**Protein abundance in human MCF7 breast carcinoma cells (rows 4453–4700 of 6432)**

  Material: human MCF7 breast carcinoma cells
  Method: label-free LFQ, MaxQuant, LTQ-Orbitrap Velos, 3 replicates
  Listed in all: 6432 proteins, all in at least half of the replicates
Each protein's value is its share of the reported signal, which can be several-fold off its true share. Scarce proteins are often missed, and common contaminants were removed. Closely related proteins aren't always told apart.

| Gene | Amount (ppm) |
| --- | --- |
| SETD2 | 18 |
| FNBP4 | 18 |
| TXNIP | 18 |
| ING5 | 18 |
| RBM6 | 18 |
| MAP3K4 | 18 |
| AGGF1 | 18 |
| SAV1 | 18 |
| HERC1 | 18 |
| CIC | 18 |
| QSER1 | 18 |
| STAT6 | 18 |
| LRP1 | 18 |
| CDK13 | 18 |
| ARHGEF12 | 18 |
| MASTL | 18 |
| RPP25L | 18 |
| PANX1 | 18 |
| ABCG2 | 18 |
| CFAP36 | 18 |
| SRC | 18 |
| BRMS1L | 18 |
| ENAH | 18 |
| RPP14 | 18 |
| CAPN5 | 17 |
| FARS2 | 17 |
| TAP2 | 17 |
| RAB24 | 17 |
| PEX14 | 17 |
| ARHGEF10 | 17 |
| FTO | 17 |
| ZBTB2 | 17 |
| TTC5 | 17 |
| SLC30A5 | 17 |
| GNPAT | 17 |
| SURF1 | 17 |
| PIP5K1A | 17 |
| LSM12 | 17 |
| WWC3 | 17 |
| EPN2 | 17 |
| GATD1 | 17 |
| NAAA | 17 |
| PARP9 | 17 |
| CORO2A | 17 |
| MAN1A1 | 17 |
| SMC5 | 17 |
| ATP5F1E/ATP5F1EP2 | 17 |
| GINS1 | 17 |
| CIZ1 | 17 |
| CDK5RAP2 | 17 |
| BCL9L | 17 |
| PIP4P1 | 17 |
| PICK1 | 17 |
| OFD1 | 17 |
| IMPA1 | 17 |
| LPIN1 | 17 |
| TERF2IP | 17 |
| VPS8 | 17 |
| PLEK2 | 17 |
| GDAP1 | 17 |
| P4HTM | 17 |
| ADAM9 | 17 |
| CYHR1 | 17 |
| DGKZ | 17 |
| RTCA | 17 |
| SPAG7 | 17 |
| PIP4K2B | 17 |
| MTMR14 | 17 |
| MT-ND4 | 17 |
| TLK1 | 17 |
| FITM2 | 17 |
| DPH2 | 17 |
| RAD23A | 17 |
| CENPM | 17 |
| BRD9 | 17 |
| ALG8 | 17 |
| WRAP53 | 17 |
| SRSF4 | 17 |
| CETN3 | 17 |
| STRIP1 | 17 |
| NCOR1 | 17 |
| SERINC3 | 17 |
| STX17 | 17 |
| TANGO6 | 17 |
| WASHC1/WASH3P | 17 |
| PTPN12 | 17 |
| BRD8 | 17 |
| SEZ6L2 | 16 |
| VPS52 | 16 |
| INTS11 | 16 |
| IKBKB | 16 |
| RAB5B | 16 |
| GSDMD | 16 |
| PIK3C2B | 16 |
| RBM26 | 16 |
| MBD1 | 16 |
| BABAM1 | 16 |
| CROCC | 16 |
| ARHGAP8 | 16 |
| FHL3 | 16 |
| EXT2 | 16 |
| ATL1 | 16 |
| NGRN | 16 |
| MED19 | 16 |
| MAP4K4 | 16 |
| ARHGAP29 | 16 |
| YIPF6 | 16 |
| HSD17B7 | 16 |
| NDUFAF5 | 16 |
| CKAP2 | 16 |
| Q6ZNF7 | 16 |
| OAS3 | 16 |
| EIPR1 | 16 |
| CLP1 | 16 |
| JMJD1C | 16 |
| MGRN1 | 16 |
| ABHD5 | 16 |
| TBC1D13 | 16 |
| THEM4 | 16 |
| SIRT3 | 16 |
| ALKBH4 | 16 |
| RNF123 | 16 |
| TAF5 | 16 |
| TMEM161B | 16 |
| FXR2 | 16 |
| DOCK9 | 16 |
| P3H1 | 16 |
| SPDL1 | 16 |
| RAB11FIP1 | 16 |
| GTF2H4 | 16 |
| GPSM1 | 16 |
| KIF1C | 16 |
| RTN3 | 16 |
| ATP2C1 | 16 |
| PHC3 | 16 |
| TEX30 | 16 |
| MAPKAPK3 | 16 |
| D2HGDH | 16 |
| IKBKG | 16 |
| PKN3 | 16 |
| NEK9 | 16 |
| CPE | 16 |
| PHF14 | 16 |
| TRAPPC11 | 16 |
| ARRB1 | 16 |
| CAMSAP2 | 16 |
| TMEM167A | 16 |
| KHDC4 | 16 |
| FCHO2 | 16 |
| SLC25A40 | 16 |
| DPY19L1 | 16 |
| RBM4B | 16 |
| ACBD7 | 16 |
| ZFYVE1 | 16 |
| ANTKMT | 16 |
| RAPH1 | 16 |
| ELL | 16 |
| KTI12 | 16 |
| LUZP1 | 16 |
| WDR37 | 16 |
| DIPK2A | 16 |
| LCLAT1 | 16 |
| NSMCE4A | 16 |
| MYCBP2 | 16 |
| AGRN | 16 |
| CBX6 | 16 |
| C11orf54 | 16 |
| POLR1D | 16 |
| QDPR | 16 |
| BAD | 16 |
| BMI1 | 16 |
| PTGR3 | 16 |
| CRYZL1 | 16 |
| CNPY4 | 16 |
| MED20 | 16 |
| FAM120B | 16 |
| PCGF6 | 16 |
| OSBPL10 | 16 |
| ARAF | 16 |
| GATB | 16 |
| CDK5RAP1 | 16 |
| DHX32 | 16 |
| EDRF1 | 16 |
| ITM2B | 16 |
| PIGU | 16 |
| LRRC8E | 16 |
| UPRT | 15 |
| ERAL1 | 15 |
| ARHGEF17 | 15 |
| SMARCAL1 | 15 |
| PARS2 | 15 |
| NOTCH2 | 15 |
| NABP2 | 15 |
| RPTOR | 15 |
| VPS26B | 15 |
| GNPTAB | 15 |
| ZMYM1 | 15 |
| CHAF1B | 15 |
| TPRG1L | 15 |
| WDR35 | 15 |
| BLOC1S6 | 15 |
| TP53BP2 | 15 |
| PYGO2 | 15 |
| SCRN3 | 15 |
| PRCC | 15 |
| ALKBH7 | 15 |
| ANAPC10 | 15 |
| VPS26C | 15 |
| USP40 | 15 |
| ERI3 | 15 |
| MOB2 | 15 |
| JUND | 15 |
| MAP2K4 | 15 |
| ABLIM1 | 15 |
| ANLN | 15 |
| STAT5B | 15 |
| REEP6 | 15 |
| CRBN | 15 |
| RNF113A | 15 |
| SYNE1 | 15 |
| PRKRIP1 | 15 |
| WWOX | 15 |
| METTL5 | 15 |
| TMEM263 | 15 |
| JUNB | 15 |
| UBE2A | 15 |
| ST14 | 15 |
| TFB1M | 15 |
| ATE1 | 15 |
| IREB2 | 15 |
| NADSYN1 | 15 |
| ZNF346 | 15 |
| B3GALT6 | 15 |
| CD99 | 15 |
| LARP1B | 15 |
| KAT5 | 15 |
| CIAO2A | 15 |
| UQCC4 | 15 |
| PEX16 | 15 |
| RPUSD2 | 15 |
| RNF169 | 15 |
| PHF8 | 15 |
| SMAD4 | 15 |
| WDR6 | 15 |
| CLDN7 | 15 |
| BUB1B | 15 |
| TOP3B | 15 |
| MICALL1 | 15 |